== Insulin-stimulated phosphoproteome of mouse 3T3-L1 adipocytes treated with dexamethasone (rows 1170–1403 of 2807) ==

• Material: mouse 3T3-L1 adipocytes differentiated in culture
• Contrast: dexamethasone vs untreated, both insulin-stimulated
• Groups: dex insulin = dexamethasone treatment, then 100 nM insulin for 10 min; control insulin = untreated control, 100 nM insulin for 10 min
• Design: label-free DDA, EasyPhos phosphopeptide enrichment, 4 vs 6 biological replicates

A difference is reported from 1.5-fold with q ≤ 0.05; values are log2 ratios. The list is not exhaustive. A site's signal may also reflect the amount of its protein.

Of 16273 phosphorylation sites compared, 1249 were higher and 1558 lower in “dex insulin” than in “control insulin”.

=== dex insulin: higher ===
Gene	Residue	Protein id	Protein name	Log2 fold change	Same direction in
Erbin	S840	Q80TH2	Erbin	+1.1	4/4
Cog5	S166	Q8C0L8	Conserved oligomeric Golgi complex subunit 5	+1.1	3/3
Foxc1	S320	Q61572	Forkhead box protein C1	+1.1	4/4
Amotl2	S752	Q8K371	Angiomotin-like protein 2	+1.1	4/4
Dlc1	S159	Q9R0Z9	Rho GTPase-activating protein 7	+1.1	4/4
Peg3	S14	Q3URU2	Paternally-expressed gene 3 protein	+1.1	4/4
Cep350	S2421	E9Q309	Centrosome-associated protein 350	+1.1	4/4
Fam13a	S267	Q8BGI4	Protein FAM13A	+1.1	4/4
Cavin2	S307	Q63918	Caveolae-associated protein 2	+1.1	4/4
Txnl1	S9	Q8CDN6	Thioredoxin-like protein 1	+1.1	4/4
Numb	S636	Q9QZS3	Protein numb homolog	+1.1	4/4
Lemd2	S145	Q6DVA0	LEM domain-containing protein 2	+1.1	4/4
Snrk	T521	Q8VDU5	SNF-related serine/threonine-protein kinase	+1.1	4/4
Srrm2	S888	Q8BTI8	Serine/arginine repetitive matrix protein 2	+1.1	4/4
Pdhx	S163	Q8BKZ9	Pyruvate dehydrogenase protein X component, mitochondrial	+1.1	4/4
Arhgef5	S593	E9Q7D5	Rho guanine nucleotide exchange factor 5	+1.1	4/4
Slc25a4	S42	P48962	ADP/ATP translocase 1	+1.1	4/4
Vim	S420	P20152	Vimentin	+1.1	4/4
Eef2k	S473	O08796	Eukaryotic elongation factor 2 kinase	+1.1	4/4
Tns2	T103	Q8CGB6	Tensin-2	+1.1	4/4
Btf3	S156	Q64152	Transcription factor BTF3	+1.1	4/4
C2cd2	S514	E9Q3C1	C2 domain-containing protein 2	+1.1	4/4
Mast4	S2517	Q811L6	Microtubule-associated serine/threonine-protein kinase 4	+1.1	4/4
Brd8	S456	Q8R3B7	Bromodomain-containing protein 8	+1.1	4/4
Brwd1	S1686	Q921C3	Bromodomain and WD repeat-containing protein 1	+1.1	4/4
Mtx3	S249	D3YTP3	Metaxin	+1.1	4/4
Mbd5	S227	B1AYB6	Methyl-CpG-binding domain protein 5	+1.1	4/4
Cpeb2	S24	Q812E0	Cytoplasmic polyadenylation element-binding protein 2	+1.1	4/4
Nrip1	S672	Q8CBD1	Nuclear receptor-interacting protein 1	+1.1	4/4
Phka1	S766	P18826	Phosphorylase b kinase regulatory subunit alpha, skeletal muscle isoform	+1.1	2/2
Stim2	S718	P83093	Stromal interaction molecule 2	+1.1	4/4
Uqcrc1	S212	Q9CZ13	Cytochrome b-c1 complex subunit 1, mitochondrial	+1.1	4/4
Sh3gl1	S288	Q62419	Endophilin-A2	+1.1	3/3
Phldb1	S491	Q6PDH0	Pleckstrin homology-like domain family B member 1	+1.1	4/4
Pml	T527	Q60953	Protein PML	+1.1	4/4
Gng12	S10	Q9DAS9	Guanine nucleotide-binding protein G(I)/G(S)/G(O) subunit gamma-12	+1.1	4/4
Phrf1	S1201	A6H619	PHD and RING finger domain-containing protein 1	+1.1	4/4
Phldb1	S431	Q6PDH0	Pleckstrin homology-like domain family B member 1	+1.1	4/4
Snta1	S183 and/or S187	Q61234	Alpha-1-syntrophin	+1.1	4/4
Araf	S157	P04627	Serine/threonine-protein kinase A-Raf	+1.1	4/4
Cdk13	S421 and/or S423 and/or S425	Q69ZA1	Cyclin-dependent kinase 13	+1.1	3/3
Son	S2038 and/or T2040	Q9QX47	Protein SON	+1.1	4/4
Nolc1	T594	E9Q5C9	Nucleolar and coiled-body phosphoprotein 1	+1.1	4/4
Hycc2	S491	Q8C729	Hyccin 2	+1.1	4/4
Pml	S528	Q60953	Protein PML	+1.1	4/4
Sh3pxd2a	T821	O89032	SH3 and PX domain-containing protein 2A	+1.1	2/2
Cpeb2	S21	Q812E0	Cytoplasmic polyadenylation element-binding protein 2	+1.1	4/4
Nup35	S22	Q8R4R6	Nucleoporin NUP35	+1.1	4/4
Klc4	S590	Q9DBS5	Kinesin light chain 4	+1.1	4/4
Sash1	S805	P59808	SAM and SH3 domain-containing protein 1	+1.1	4/4
Tmpo	S158	Q61033	Lamina-associated polypeptide 2, isoforms alpha/zeta	+1.1	4/4
Cdkn1b	S10	P46414	Cyclin-dependent kinase inhibitor 1B	+1.1	4/4
Pvr	S384	Q8K094	Poliovirus receptor	+1.1	4/4
Trak1	S716	Q6PD31	Trafficking kinesin-binding protein 1	+1.0	4/4
Pkp2	T240	Q9CQ73	Plakophilin-2	+1.0	4/4
Niban2	S699	Q8R1F1	Protein Niban 2	+1.0	4/4
Wnk1	S2367	P83741	Serine/threonine-protein kinase WNK1	+1.0	4/4
Phldb1	S420	Q6PDH0	Pleckstrin homology-like domain family B member 1	+1.0	4/4
Son	S1973 and/or S1975	Q9QX47	Protein SON	+1.0	4/4
Tra2b	S73 and/or S75 and/or S77	P62996	Transformer-2 protein homolog beta	+1.0	3/3
Esyt2	S682	Q3TZZ7	Extended synaptotagmin-2	+1.0	4/4
Ncoa2	S499	Q61026	Nuclear receptor coactivator 2	+1.0	4/4
Ubxn7	S266	Q6P5G6	UBX domain-containing protein 7	+1.0	4/4
Pom121	T604	Q8K3Z9	Nuclear envelope pore membrane protein POM 121	+1.0	4/4
Snx2	S185	Q9CWK8	Sorting nexin-2	+1.0	4/4
Txlng	S79	Q8BHN1	Gamma-taxilin	+1.0	4/4
Pnn	S66	O35691	Pinin	+1.0	4/4
Gpatch8	S733	A2A6A1	G patch domain-containing protein 8	+1.0	3/3
Nipbl	S150	Q6KCD5	Nipped-B-like protein	+1.0	4/4
Cobll1	S1028	Q3UMF0	Cordon-bleu protein-like 1	+1.0	4/4
Ramac	S5	Q9CQY2	RNA guanine-N7 methyltransferase activating subunit	+1.0	3/3
Vim	S214	P20152	Vimentin	+1.0	4/4
Amotl1	S820	Q9D4H4	Angiomotin-like protein 1	+1.0	4/4
Slc9a6	S658	A1L3P4	Sodium/hydrogen exchanger 6	+1.0	4/4
Irs2	S1165	P81122	Insulin receptor substrate 2	+1.0	4/4
Larp1	T759	Q6ZQ58	La-related protein 1	+1.0	4/4
Alpl	S110	P09242	Alkaline phosphatase, tissue-nonspecific isozyme	+1.0	4/4
Hdgfl2	S199	Q3UMU9	Hepatoma-derived growth factor-related protein 2	+1.0	3/3
Irf2bp1	T377	Q8R3Y8	Interferon regulatory factor 2-binding protein 1	+1.0	4/4
Dlc1	S89	Q9R0Z9	Rho GTPase-activating protein 7	+1.0	4/4
Thrap3	S572	Q569Z6	Thyroid hormone receptor-associated protein 3	+1.0	4/4
Crocc	S1469	Q8CJ40	Rootletin	+1.0	4/4
Tfap4	S124	Q9JIZ5	Activator protein 4	+1.0	4/4
Nup153	S331	E9Q3G8	Nuclear pore complex protein Nup153	+1.0	4/4
Pcnp	T139	Q6P8I4	PEST proteolytic signal-containing nuclear protein	+1.0	4/4
Htatsf1	S613	Q8BGC0	17S U2 SnRNP complex component HTATSF1	+1.0	4/4
Tex2	S294	Q6ZPJ0	Testis-expressed protein 2	+1.0	4/4
Larp1	T833	Q6ZQ58	La-related protein 1	+1.0	4/4
Ino80d	S227	Q66JY2	INO80 complex subunit D	+1.0	3/3
Atf2	T53	P16951	Cyclic AMP-dependent transcription factor ATF-2	+1.0	4/4
Cobll1	S1092	Q3UMF0	Cordon-bleu protein-like 1	+1.0	4/4
Atf2	T51	P16951	Cyclic AMP-dependent transcription factor ATF-2	+1.0	4/4
Dennd4c	S1637	A6H8H2	DENN domain-containing protein 4C	+1.0	4/4
Bnip3	S56	O55003	BCL2/adenovirus E1B 19 kDa protein-interacting protein 3	+1.0	4/4
Sec16a	S1242	E9QAT4	Protein transport protein Sec16A	+1.0	4/4
Fam13a	S533	Q8BGI4	Protein FAM13A	+1.0	4/4
Bcl2l11	S73	O54918	Bcl-2-like protein 11	+1.0	4/4
Slc15a4	S292	Q91W98	Solute carrier family 15 member 4	+1.0	4/4
Hint1	S72	P70349	Adenosine 5'-monophosphoramidase HINT1	+1.0	4/4
Fsaf1	S7	Q8CIL4	40S small subunit processome assembly factor 1	+1.0	3/3
Hdgfl2	S450	Q3UMU9	Hepatoma-derived growth factor-related protein 2	+1.0	4/4
Fam117b	S444	Q3U3E2	Protein FAM117B	+1.0	4/4
Etv6	T31	P97360	Transcription factor ETV6	+1.0	4/4
Bag4	S179	Q8CI61	BAG family molecular chaperone regulator 4	+1.0	4/4
Wnk4	S1196	Q80UE6	Serine/threonine-protein kinase WNK4	+1.0	4/4
Trim47	S393	Q8C0E3	E3 ubiquitin-protein ligase TRIM47	+1.0	4/4
Irf2bpl	S636	Q8K3X4	Probable E3 ubiquitin-protein ligase IRF2BPL	+1.0	4/4
Rapgef1	S326	Q3UHC1	CRK SH3-binding GNRP	+1.0	4/4
Phrf1	S1043	A6H619	PHD and RING finger domain-containing protein 1	+1.0	4/4
Nrip1	Y535	Q8CBD1	Nuclear receptor-interacting protein 1	+1.0	3/3
Sav1	S137	Q8VEB2	Protein salvador homolog 1	+1.0	4/4
Nup98	S673	Q6PFD9	Nuclear pore complex protein Nup98-Nup96	+1.0	4/4
Phrf1	S1045	A6H619	PHD and RING finger domain-containing protein 1	+1.0	4/4
Mrpl12	S46	Q9DB15	Large ribosomal subunit protein bL12m	+1.0	4/4
Cep170b	T338	Q80U49	Centrosomal protein of 170 kDa protein B	+1.0	4/4
Srsf7	S221 and/or S223	Q8BL97	Serine/arginine-rich splicing factor 7	+1.0	4/4
Pdia6	S129	Q922R8	Protein disulfide-isomerase A6	+1.0	4/4

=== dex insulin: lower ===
Symbol	Residue	Accession	Protein name	Log2 fold change	Same direction in
Fbln2	S574	P37889	Fibulin-2	-1.3	4/4
Akap12	S613	Q9WTQ5	A-kinase anchor protein 12	-1.3	4/4
Lbr	S103	Q3U9G9	Delta(14)-sterol reductase LBR	-1.3	4/4
Usp34	T3418	Q6ZQ93	Ubiquitin carboxyl-terminal hydrolase 34	-1.3	4/4
Pnpla6	S431	Q3TRM4	Patatin-like phospholipase domain-containing protein 6	-1.3	4/4
Pikfyve	S23	Q9Z1T6	1-phosphatidylinositol 3-phosphate 5-kinase	-1.3	4/4
Dpm1	S9	O70152	Dolichol-phosphate mannosyltransferase subunit 1	-1.3	2/2
Bltp3a	S936	B2KF50	Bridge-like lipid transfer protein family member 3A	-1.3	4/4
Ahnak	S3253	E9Q616	AHNAK nucleoprotein	-1.3	4/4
Dact3	S165	Q0PHV7	Dapper homolog 3	-1.3	2/2
Arhgef10	S7	Q8C033	Rho guanine nucleotide exchange factor 10	-1.3	4/4
Tmub2	S113	Q3V209	Transmembrane and ubiquitin-like domain-containing protein 2	-1.3	4/4
Pcdh7	S989	A0A0A6YY83	Protocadherin 7	-1.3	3/3
Tmem41b	S10	Q8K1A5	Transmembrane protein 41B	-1.3	4/4
Map1s	S465	Q8C052	Microtubule-associated protein 1S	-1.3	3/3
Hdac6	S42	Q9Z2V5	Protein deacetylase HDAC6	-1.3	4/4
Pcyt1a	S323	P49586	Choline-phosphate cytidylyltransferase A	-1.3	4/4
Ehbp1l1	S191	Q99MS7	EH domain-binding protein 1-like protein 1	-1.3	4/4
Sema4b	S816	Q62179	Semaphorin-4B	-1.3	2/2
Limch1	S719	Q3UH68	LIM and calponin homology domains-containing protein 1	-1.3	4/4
Pdzd2	S2404	E9Q1M1	PDZ domain-containing protein 2	-1.3	3/3
Lig1	S51	P37913	DNA ligase 1	-1.3	4/4
Pcdhgc3	S780	Q91XX1	Protocadherin gamma-C3	-1.3	4/4
Mtss2	S419	Q6P9S0	Protein MTSS 2	-1.3	4/4
Slc20a2	S256 and/or S259	Q80UP8	Sodium-dependent phosphate transporter 2	-1.3	3/3
Irs1	T441	P35569	Insulin receptor substrate 1	-1.3	4/4
Myo5a	S1650	Q99104	Unconventional myosin-Va	-1.3	4/4
Ahnak	S2259	E9Q616	AHNAK nucleoprotein	-1.3	4/4
Flna	S2180	Q8BTM8	Filamin-A	-1.3	4/4
Plin3	S245	Q9DBG5	Perilipin-3	-1.3	4/4
Spg21	S304	Q9CQC8	Maspardin	-1.3	4/4
Dock4	S1709	P59764	Dedicator of cytokinesis protein 4	-1.3	4/4
Eef2k	S444	O08796	Eukaryotic elongation factor 2 kinase	-1.3	4/4
Map1a	T2031	Q9QYR6	Microtubule-associated protein 1A	-1.3	4/4
Kbtbd11	S70	Q8BNW9	Kelch repeat and BTB domain-containing protein 11	-1.3	2/2
Nfx1	Y48	B1AY10	Transcriptional repressor NF-X1	-1.3	4/4
Garnl3	S449	Q3V0G7	GTPase-activating Rap/Ran-GAP domain-like protein 3	-1.3	3/3
Pml	S404	Q60953	Protein PML	-1.3	4/4
Sntb2	S75	Q61235	Beta-2-syntrophin	-1.3	4/4
Irs1	S325	P35569	Insulin receptor substrate 1	-1.3	4/4
Snx29	S815	Q9D3S3	Sorting nexin-29	-1.3	4/4
Tpm3	S88	P21107	Tropomyosin alpha-3 chain	-1.3	4/4
Ube2h	S3 and/or S5	P62257	Ubiquitin-conjugating enzyme E2 H	-1.3	4/4
Add3	S681	Q9QYB5	Gamma-adducin	-1.3	4/4
Ppp2r5a	S41	Q6PD03	Serine/threonine-protein phosphatase 2A 56 kDa regulatory subunit alpha isoform	-1.3	4/4
Vps50	S546	Q8CI71	Syndetin	-1.3	3/3
Sync	S32	Q9EPM5	Syncoilin	-1.3	4/4
Plin4	S20	O88492	Perilipin-4	-1.3	4/4
Srgap3	S837	Q812A2	SLIT-ROBO Rho GTPase-activating protein 3	-1.3	2/2
Zeb2	S356	Q9R0G7	Zinc finger E-box-binding homeobox 2	-1.3	3/3
Sptbn1	S1237	Q62261	Spectrin beta chain, non-erythrocytic 1	-1.3	3/3
Ralgapa2	S368	A3KGS3	Ral GTPase-activating protein subunit alpha-2	-1.3	4/4
Kank2	S532	Q8BX02	KN motif and ankyrin repeat domain-containing protein 2	-1.3	3/3
Tnk2	S772 and/or S776	O54967	Activated CDC42 kinase 1	-1.3	4/4
Lpar1	S341	P61793	Lysophosphatidic acid receptor 1	-1.3	4/4
Gpi	S237	P06745	Glucose-6-phosphate isomerase	-1.3	4/4
Serinc1	S364	Q9QZI8	Serine incorporator 1	-1.3	4/4
Usp34	T3420	Q6ZQ93	Ubiquitin carboxyl-terminal hydrolase 34	-1.3	4/4
Mcoln1	S547	Q99J21	Mucolipin-1	-1.3	4/4
Ptpn12	S587	P35831	Tyrosine-protein phosphatase non-receptor type 12	-1.3	3/3
Arhgap35	S1179	Q91YM2	Rho GTPase-activating protein 35	-1.3	4/4
Map1s	S670	Q8C052	Microtubule-associated protein 1S	-1.3	4/4
Phldb2	S465	Q8K1N2	Pleckstrin homology-like domain family B member 2	-1.3	4/4
Abca2	S1327 and/or S1331	P41234	ATP-binding cassette sub-family A member 2	-1.3	4/4
Hps5	T664	P59438	BLOC-2 complex member HPS5	-1.3	4/4
Atp13a1	S896	Q9EPE9	Endoplasmic reticulum transmembrane helix translocase	-1.3	4/4
Mtus1	S1023	Q5HZI1	Microtubule-associated tumor suppressor 1 homolog	-1.3	4/4
Mcrip1	S26	Q3UGS4	Mapk-regulated corepressor-interacting protein 1	-1.3	4/4
Ralgapa2	S982	A3KGS3	Ral GTPase-activating protein subunit alpha-2	-1.3	4/4
Nedd4l	S504	Q8CFI0	E3 ubiquitin-protein ligase NEDD4-like	-1.3	3/3
Sptbn1	S2340	Q62261	Spectrin beta chain, non-erythrocytic 1	-1.3	4/4
Afap1	S669	Q80YS6	Actin filament-associated protein 1	-1.3	4/4
Slc16a1	S461	P53986	Monocarboxylate transporter 1	-1.2	4/4
Pdlim2	S134	Q8R1G6	PDZ and LIM domain protein 2	-1.2	4/4
FAM120A	Y392	Q6A0A9	Constitutive coactivator of PPAR-gamma-like protein 1	-1.2	2/2
Mast3	S370	Q3U214	Microtubule-associated serine/threonine-protein kinase 3	-1.2	4/4
Tmem131	S1341	O70472	Transmembrane protein 131	-1.2	4/4
Ccdc102a	S28	Q3TMW1	Coiled-coil domain-containing protein 102A	-1.2	2/2
Paxbp1	S566	P58501	PAX3- and PAX7-binding protein 1	-1.2	2/2
Palld	S779	Q9ET54	Palladin	-1.2	3/3
Map4k4	S824	P97820	Mitogen-activated protein kinase kinase kinase kinase 4	-1.2	3/3
Plin4	S1136	O88492	Perilipin-4	-1.2	4/4
Add3	S679	Q9QYB5	Gamma-adducin	-1.2	4/4
Wnk1	S165	P83741	Serine/threonine-protein kinase WNK1	-1.2	3/3
Nedd4l	S477	Q8CFI0	E3 ubiquitin-protein ligase NEDD4-like	-1.2	4/4
Mcm2	S26	P97310	DNA replication licensing factor MCM2	-1.2	3/3
Bhlhe40	S383	O35185	Class E basic helix-loop-helix protein 40	-1.2	4/4
Eif4ebp1	T81	Q60876	Eukaryotic translation initiation factor 4E-binding protein 1	-1.2	4/4
Slc38a4	S49	Q8R1S9	Sodium-coupled neutral amino acid transporter 4	-1.2	4/4
Trps1	S1066	Q925H1	Zinc finger transcription factor Trps1	-1.2	4/4
Wdr81	S1570	Q5ND34	WD repeat-containing protein 81	-1.2	3/3
Ccdc88a	S233 and/or S237	Q5SNZ0	Girdin	-1.2	4/4
Map1a	S1062	Q9QYR6	Microtubule-associated protein 1A	-1.2	4/4
Dab2ip	S702	Q3UHC7	Disabled homolog 2-interacting protein	-1.2	4/4
Irs1	S343	P35569	Insulin receptor substrate 1	-1.2	4/4
Itgav	S1042	P43406	Integrin alpha-V	-1.2	4/4
Paxbp1	T565	P58501	PAX3- and PAX7-binding protein 1	-1.2	3/3
Txnrd3	S16	Q99MD6	Thioredoxin reductase 3	-1.2	4/4
Tsc2	S1412	Q61037	Tuberin	-1.2	4/4
Tnks1bp1	S1645	P58871	182 kDa tankyrase-1-binding protein	-1.2	2/2
Sec16b	S187	Q91XT4	Protein transport protein Sec16B	-1.2	3/3
Epb41l2	S38	O70318	Band 4.1-like protein 2	-1.2	4/4
Trip12	S1024	G5E870	E3 ubiquitin-protein ligase TRIP12	-1.2	4/4
Tbc1d2	S914	B1AVH7	TBC1 domain family member 2A	-1.2	4/4
Sos1	S1213	Q62245	Son of sevenless homolog 1	-1.2	4/4
Gramd2b	T59	Q6PEM6	GRAM domain-containing protein 2B	-1.2	3/3
Eif4ebp1	S100	Q60876	Eukaryotic translation initiation factor 4E-binding protein 1	-1.2	4/4
Stx12	S218	Q9ER00	Syntaxin-12	-1.2	4/4
Naa80	S44	Q9R123	N-alpha-acetyltransferase 80	-1.2	4/4
Mical1	S777	Q8VDP3	[F-actin]-monooxygenase MICAL1	-1.2	4/4
Trarg1	S84	Q8C838	Trafficking regulator of GLUT4 1	-1.2	4/4
Scamp3	S14	O35609	Secretory carrier-associated membrane protein 3	-1.2	4/4
Elmo2	S535	Q8BHL5	Engulfment and cell motility protein 2	-1.2	3/3
Cacng7	Y258	P62956	Voltage-dependent calcium channel gamma-7 subunit	-1.2	3/3
Runx1t1	S390	Q61909	Protein CBFA2T1	-1.2	3/3
Pde4d	S693	Q01063	3',5'-cyclic-AMP phosphodiesterase 4D	-1.2	4/4
Ppip5k1	S1147	A2ARP1	Inositol hexakisphosphate and diphosphoinositol-pentakisphosphate kinase 1	-1.2	4/4